**Chaetomium thermophilum CTHT_0071200 (40S ribosomal protein S19-like protein)**

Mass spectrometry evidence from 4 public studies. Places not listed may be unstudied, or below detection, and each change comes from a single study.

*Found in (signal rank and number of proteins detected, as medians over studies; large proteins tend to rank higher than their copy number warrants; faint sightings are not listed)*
cultured cells — rank 91 of 5000 (1 study)
mycelium — rank 610 of 3700 (1 study)

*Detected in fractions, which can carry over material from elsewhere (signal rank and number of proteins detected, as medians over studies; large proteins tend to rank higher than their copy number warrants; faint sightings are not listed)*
cultured cells, high-molecular-weight SEC fractions — rank 38 of 3000 (1 study)

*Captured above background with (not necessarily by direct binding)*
ribosome-pellet fraction of anti-FLAG pull-downs from Chaetomium thermophilum membranes | SND3-TwinStrep/CCDC47-FLAG pull-down vs wild-type control pull-down, both in the ribosome-pellet fraction | 2.2x (n=4)